## TBC1D9B TBC1 domain family member 9B, Homo sapiens (entries 1 to 217 of 653)

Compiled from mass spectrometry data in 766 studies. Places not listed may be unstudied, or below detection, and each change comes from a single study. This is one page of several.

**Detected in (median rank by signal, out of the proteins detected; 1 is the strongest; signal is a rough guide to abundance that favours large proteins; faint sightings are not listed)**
• retinal pigment epithelium	no. 530 of 7100 (1 study)
• MRC-5 cells	no. 820 of 5900 (1 study)
• synovial membrane	no. 940 of 7000 (1 study)
• MRC-5 cells (Homo sapiens with Simian adenovirus Y25 with Severe acute respiratory syndrome coronavirus 2)	no. 900 of 5900 (1 study)
• Ewing sarcoma cells	no. 1000 of 7300 (1 study)
• LP-1 cells	no. 1200 of 8100 (1 study)
• THP-1 macrophages (Homo sapiens with Vaccinia virus)	no. 1200 of 7200 (1 study)
• gingival fibroblasts (Homo sapiens with Human alphaherpesvirus 1)	no. 1000 of 5200 (1 study)
• iPSC-derived retinal pigment epithelium	no. 1200 of 7600 (1 study)
• fibroblasts (Homo sapiens with Murine respirovirus)	no. 1300 of 7300 (1 study)
• kidney tubular epithelial cells	no. 1400 of 9200 (1 study)
• blood platelets	no. 900 of 3700 (2 studies, 530 to 1300)
• HFFF2 cells	no. 1300 of 6700 (1 study)
• cholangiocytes	no. 1300 of 7500 (1 study)
• midbrain organoids	no. 1200 of 6300 (1 study)
• prefrontal cortex	no. 1500 of 8500 (1 study)
• LM2 cells	no. 1400 of 7400 (1 study)
• OPM-2 cells	no. 1500 of 8100 (1 study)
• HFFF2 cells (Homo sapiens with Human betaherpesvirus 5)	no. 1400 of 6800 (1 study)
• BT-20 cells	no. 1600 of 8100 (1 study)
• osteoblasts	no. 1500 of 7100 (1 study)
• heart left ventricle	no. 1300 of 5500 (3 studies, 340 to 3100)
• A549-hACE2 cells (Homo sapiens with Severe acute respiratory syndrome coronavirus 2)	no. 1500 of 6700 (1 study)
• melanoma	no. 1500 of 7300 (3 studies, 1500 to 3900)
• A549-hACE2 cells	no. 1500 of 6700 (1 study)
• urothelial cells (Homo sapiens with BK polyomavirus)	no. 1600 of 7500 (1 study)
• urothelial cells	no. 1600 of 7500 (1 study)
• GP2d cells	no. 1400 of 6200 (1 study)
• organotypic epidermis	no. 1500 of 6700 (1 study)
• soleus muscle	no. 1400 of 5800 (1 study)
• KM12 cells	no. 1200 of 4300 (1 study)
• skin-derived mast cells	no. 1200 of 4100 (1 study)
• placenta barrier model	no. 1600 of 7000 (1 study)
• mesenchymal stem cells	no. 1600 of 6900 (2 studies, 960 to 2200)
• white matter	no. 1400 of 5200 (2 studies, 1200 to 1600)
• LNCaP AI cells	no. 1600 of 6700 (1 study)
• cultured breast cell line	no. 1600 of 6900 (1 study)
• cortical organoids	no. 1400 of 5400 (2 studies, 1200 to 1700)
• CA1 region of hippocampus	no. 1400 of 5300 (1 study)
• perirhinal cortex	no. 1400 of 4900 (1 study)
• iPSC-derived astrocytes (Homo sapiens with JC polyomavirus)	no. 1800 of 7600 (1 study)
• renal proximal tubular epithelial cells	no. 1800 of 7500 (1 study)
• renal proximal tubular epithelial cells (Homo sapiens with BK polyomavirus)	no. 1800 of 7500 (1 study)
• iPSC-derived neural cells	no. 1900 of 8300 (1 study)
• substantia nigra	no. 1500 of 5000 (2 studies, 1400 to 1500)
• MDA-MB-231-LM2 cells	no. 1500 of 5600 (1 study)
• A549 cells (Homo sapiens with Simian adenovirus Y25 with Severe acute respiratory syndrome coronavirus 2)	no. 1700 of 6400 (1 study)
• skin mast cells	no. 1100 of 2900 (1 study)
• iPSC-derived cardioids	no. 1400 of 4600 (1 study)
• MCF7 and T47D cells	no. 1900 of 7400 (1 study)
• valve interstitial cells	no. 1900 of 7600 (1 study)
• iPSC-derived microglia	no. 1700 of 6500 (3 studies, 1100 to 1900)
• olfactory bulb	no. 1300 of 3300 (1 study)
• pleura	no. 1600 of 5500 (1 study)
• UPMM3 cells	no. 1200 of 3200 (1 study)
• LPS141 cells	no. 1800 of 6600 (1 study)
• medulloblastoma tumor	no. 2000 of 8300 (1 study)
• KBM-7 cells	no. 1900 of 7500 (1 study)
• UPMM2 cells	no. 1200 of 3000 (1 study)
• intestinal epithelial cell monolayers	no. 1600 of 5500 (1 study)
• peripheral blood mononuclear cells	no. 1800 of 6300 (3 studies, 1500 to 3400)
• NCI-H929 cells	no. 2100 of 8500 (1 study)
• lentoid bodies	no. 2100 of 8700 (1 study)
• SaOS-2 cells	no. 1700 of 5400 (2 studies)
• liver sinusoidal endothelial cells	no. 1900 of 6800 (1 study)
• prostate cancer organoids	no. 1900 of 7100 (1 study)
• iPSC-derived neuronal cells	no. 2000 of 7600 (1 study)
• VCaP cells	no. 1800 of 6300 (2 studies, 1400 to 2300)
• medulloblastoma	no. 2000 of 7700 (2 studies, 2000 to 2100)
• adrenal medulla	no. 1200 of 2400 (1 study)
• ARPE-19 cells	no. 1900 of 6600 (2 studies, 1000 to 2700)
• LS180 cells	no. 2400 of 11000 (1 study)
• skeletal muscle myotubes	no. 1400 of 3600 (1 study)
• kidney tubulointerstitium	no. 1900 of 6800 (1 study)
• foreskin fibroblasts	no. 2000 of 7200 (1 study)
• entorhinal cortex	no. 1600 of 4800 (1 study)
• prostate tumor orthograft (Homo sapiens with Mus musculus)	no. 1300 of 3100 (1 study)
• ovarian clear cell carcinoma cells	no. 1900 of 6100 (1 study)
• NALM-6 cells	no. 2100 of 8100 (1 study)
• macrophages	no. 1400 of 3600 (2 studies, 1200 to 1700)
• SK-MEL-28 cells	no. 2500 of 11000 (1 study)
• synovial fibroblasts	no. 1800 of 6000 (1 study)
• BT-549 cells	no. 1800 of 5900 (4 studies, 1200 to 2300)
• NCI-H660 cells	no. 2300 of 9500 (1 study)
• hTERT RPE-1 cells	no. 2000 of 7100 (3 studies, 2000 to 3100)
• MNT-1 cells	no. 1800 of 5800 (2 studies, 950 to 2700)
• liver endothelial cells	no. 2200 of 8400 (1 study)
• THP-1 macrophages	no. 1800 of 5500 (7 studies, 1100 to 2500)
• subcutaneous adipose tissue	no. 1500 of 3900 (3 studies, 1200 to 3100)
• mesangial cells	no. 2000 of 6800 (1 study)
• A549-ACE2 cells (Homo sapiens with Severe acute respiratory syndrome coronavirus 2)	no. 1900 of 6000 (2 studies, 1800 to 2000)
• temporal cortex	no. 1700 of 4800 (2 studies, 1500 to 1900)
• iPSC-derived macrophages	no. 1600 of 4500 (4 studies, 1400 to 2100)
• BT-474 cells	no. 1900 of 5800 (4 studies, 1100 to 3100)
• hippocampal graft (Homo sapiens with Mus musculus)	no. 2200 of 7600 (1 study)
• DLD-1 cells	no. 2200 of 7800 (4 studies, 480 to 3000)
• ovarian tumor	no. 2100 of 7300 (3 studies, 2000 to 2900)
• fibroblasts (Homo sapiens with human cytomegalovirus)	no. 2000 of 6600 (1 study)
• A549-ACE2 cells	no. 1900 of 6000 (2 studies, 1900 to 2000)
• dermal fibroblasts	no. 1900 of 5800 (7 studies, 230 to 4100)
• bone marrow stromal stem cells	no. 1500 of 3700 (1 study)
• osteosarcoma cells	no. 2100 of 7100 (1 study)
• MCF10A cells	no. 2000 of 6300 (7 studies, 1200 to 3100)
• NCI-H1568 cells	no. 2100 of 7200 (1 study)
• pancreatic neuroendocrine neoplasm	no. 2100 of 7000 (1 study)
• glioblastoma cells	no. 2200 of 7200 (3 studies, 1800 to 2700)
• granulosa cells	no. 1700 of 4600 (3 studies, 1600 to 2000)
• dermal microvascular endothelial cells	no. 2100 of 6700 (2 studies, 1200 to 2900)
• MCF-7 cells	no. 2000 of 6400 (20 studies, middle half 1900 to 2500)
• adipose tissue mast cells	no. 1400 of 3000 (1 study)
• cultured adipocytes	no. 2000 of 6000 (1 study)
• A549 cells (Homo sapiens with Influenza B virus)	no. 1900 of 5300 (1 study)
• A-498 cells	no. 2200 of 7400 (1 study)
• hESC-derived organoids	no. 2200 of 7200 (1 study)
• LX-2 cells	no. 2200 of 7300 (2 studies, 2100 to 2300)
• MDA-MB-468 cells	no. 2100 of 6700 (3 studies, 950 to 2100)
• blood outgrowth endothelial cells	no. 2400 of 8300 (1 study)
• skin fibroblasts	no. 1700 of 4400 (5 studies, 1300 to 4500)
• CD34+ hematopoietic stem/progenitor cells	no. 2200 of 7000 (1 study)
• differentiated neural progenitor cells	no. 2000 of 5900 (1 study)
• articular chondrocytes	no. 2200 of 7200 (1 study)
• hepatic stellate cells	no. 2100 of 6400 (1 study)
• Caco-2 cells	no. 2000 of 6000 (4 studies, 81 to 3100)
• Hs 578T cells	no. 2000 of 5500 (1 study)
• MFM223 and MDA-MB-231 cells	no. 2200 of 6900 (1 study)
• OCI-Ly1 cells	no. 2400 of 7900 (1 study)
• Merkel cell carcinoma xenograft tumor (Homo sapiens with Mus musculus)	no. 2800 of 11000 (1 study)
• mature monocyte-derived dendritic cells (Homo sapiens with human herpesvirus 1)	no. 1600 of 3800 (1 study)
• iPSC-derived cardiomyocytes	no. 2500 of 8800 (2 studies, 2300 to 2800)
• lung endothelial cells	no. 2500 of 8500 (1 study)
• breast tumor	no. 1900 of 4900 (3 studies, 1500 to 1900)
• kidney endothelial cells	no. 2500 of 8500 (1 study)
• patient-derived tumoroids	no. 2200 of 6600 (1 study)
• T47D cells	no. 2100 of 5700 (4 studies, 1400 to 3600)
• LNCaP cells	no. 2200 of 6300 (5 studies, 820 to 3900)
• GSC456 glioblastoma stem cells	no. 2300 of 7000 (1 study)
• HFFF-TERT fibroblasts (Homo sapiens with Human betaherpesvirus 5)	no. 2300 of 7000 (2 studies, 2000 to 2600)
• A549-ACE2 cells (Homo sapiens with Severe acute respiratory syndrome-related coronavirus)	no. 2100 of 5700 (1 study)
• aortic endothelial cells	no. 2600 of 8600 (1 study)
• mature monocyte-derived dendritic cells (Homo sapiens with human herpesvirus 2)	no. 1700 of 3800 (1 study)
• OVCAR-8 cells	no. 2200 of 6300 (2 studies, 2100 to 2300)
• bone marrow plasma cells	no. 1800 of 4400 (2 studies, 1800 to 1900)
• tumor	no. 2200 of 6200 (1 study)
• pericytes	no. 2300 of 6500 (1 study)
• enteroids	no. 2200 of 6300 (1 study)
• RKO cells	no. 2400 of 7000 (5 studies, 2000 to 3100)
• cardiac endothelial cells	no. 2600 of 8400 (1 study)
• coronary artery smooth muscle cells	no. 1800 of 4000 (1 study)
• cultured cancer cells	no. 2600 of 8300 (1 study)
• Calu-3 cells (Homo sapiens with Severe acute respiratory syndrome coronavirus 2)	no. 2400 of 7400 (4 studies, 1100 to 2900)
• NB1 cells	no. 2600 of 8300 (2 studies, 2200 to 3000)
• U-87 MG cells	no. 2500 of 7400 (3 studies, 140 to 2800)
• adrenal gland	no. 2400 of 6900 (2 studies, 1900 to 2800)
• monocyte-derived macrophages	no. 2200 of 5700 (6 studies, 840 to 3600)
• skin tumor	no. 2300 of 6500 (1 study)
• dentate gyrus	no. 2000 of 4900 (1 study)
• SK-OV-3 cells	no. 2000 of 4800 (3 studies, 1600 to 2500)
• brain endothelial cells	no. 2700 of 8500 (1 study)
• A549 cells (Homo sapiens with Influenza A virus)	no. 2400 of 7100 (4 studies, 1700 to 3200)
• iPSC-derived endothelial cells	no. 2400 of 6700 (1 study)
• SW1463 cells	no. 2700 of 8600 (1 study)
• bone marrow mesenchymal stem cells	no. 2200 of 5500 (2 studies, 1800 to 2500)
• Purkinje cells	no. 1700 of 3400 (1 study)
• H4 cells	no. 2100 of 5100 (1 study)
• sperm	no. 2400 of 6800 (2 studies, 1400 to 3400)
• dermal lymphatic endothelial cells	no. 2000 of 4600 (1 study)
• UMRC-2 cells	no. 1500 of 2400 (1 study)
• thoracic aorta	no. 2500 of 6800 (1 study)
• OE33 cells	no. 2200 of 5500 (1 study)
• metastatic pancreatic ductal adenocarcinoma tumor	no. 2500 of 7000 (1 study)
• KM12L4a cells	no. 2200 of 5600 (1 study)
• D283 Med cells	no. 2900 of 9600 (1 study)
• kidney organoids	no. 1800 of 3500 (1 study)
• pancreatic islets	no. 2300 of 5800 (2 studies, 2100 to 2500)
• GAMG cells	no. 2500 of 7000 (2 studies, 2300 to 2700)
• giant cell tumor of bone cells	no. 2500 of 7000 (1 study)
• pancreatic tumor	no. 2700 of 8200 (2 studies, 2700 to 2800)
• mature monocyte-derived dendritic cells	no. 1900 of 3800 (1 study)
• bronchoalveolar lavage fluid	no. 2100 of 4600 (1 study)
• monocyte-derived mature dendritic cells (Homo sapiens with Human alphaherpesvirus 2)	no. 1900 of 3900 (1 study)
• HUVEC	no. 2600 of 7500 (4 studies, 2000 to 3000)
• kidney tubules	no. 2200 of 5000 (1 study)
• proximal tubular epithelial cells	no. 2500 of 6400 (1 study)
• cytotrophoblast progenitor cells	no. 1700 of 2900 (1 study)
• cancer-associated fibroblasts	no. 2500 of 6700 (2 studies)
• lung	no. 2400 of 5800 (5 studies, 1800 to 3500)
• monocyte-derived mature dendritic cells (Homo sapiens with Human alphaherpesvirus 1)	no. 1900 of 3900 (1 study)
• cerebral organoids	no. 2400 of 6100 (6 studies, 1700 to 3700)
• AsPC-1 cells	no. 2500 of 6700 (1 study)
• hepatic progenitor cells	no. 1800 of 3400 (1 study)
• MV4-11 cells	no. 2600 of 6700 (5 studies, 2300 to 3100)
• hippocampus	no. 2000 of 4200 (3 studies, 1500 to 2800)
• pericytes (Homo sapiens with Human immunodeficiency virus 1 with Severe acute respiratory syndrome coronavirus 2)	no. 2500 of 6500 (1 study)
• HFFF-TERT fibroblasts (Homo sapiens with human cytomegalovirus)	no. 2700 of 7300 (1 study)
• brain	no. 2200 of 5100 (3 studies, 2000 to 3000)
• testis	no. 2400 of 5700 (1 study)
• U251 cells	no. 2600 of 6600 (2 studies, 2400 to 2800)
• hepatocyte-like cells	no. 1800 of 3300 (1 study)
• brain microvascular endothelial cells	no. 2200 of 4900 (5 studies, 1900 to 3600)
• MDA-MB-231 cells	no. 2400 of 5900 (18 studies, middle half 2100 to 2800)
• DAOY cells	no. 2500 of 5900 (2 studies, 2200 to 2700)
• pericytes (Homo sapiens with Severe acute respiratory syndrome coronavirus 2)	no. 2600 of 6500 (1 study)
• KURAMOCHI cells	no. 2300 of 5100 (1 study)
• MKL-1 cells (Homo sapiens with Merkel cell polyomavirus)	no. 2000 of 3900 (1 study)
• exocrine pancreas	no. 2400 of 5800 (2 studies, 2200 to 2700)
• HT-1080 cells	no. 3000 of 8500 (2 studies, 2500 to 3400)
• HaCaT cells (Homo sapiens with Human alphaherpesvirus 1)	no. 2400 of 5800 (1 study)
• monocyte-derived mature dendritic cells	no. 2000 of 3900 (1 study)
• skin	no. 2200 of 4700 (5 studies, 1600 to 2900)
• colon organoids	no. 2400 of 5400 (2 studies, 1400 to 3400)
• premotor cortex	no. 2000 of 3700 (1 study)
• induced neurons	no. 2800 of 7600 (3 studies, 2200 to 3700)
• cervical squamous cell carcinoma cells	no. 2600 of 6300 (1 study)
• H1299 cells	no. 2800 of 7500 (2 studies, 2700 to 2900)
• OECM-1 cells	no. 2600 of 6700 (1 study)
• H441 cells	no. 2900 of 7700 (2 studies, 2800 to 3000)
• exocrine pancreas parenchyma	no. 2500 of 5900 (1 study)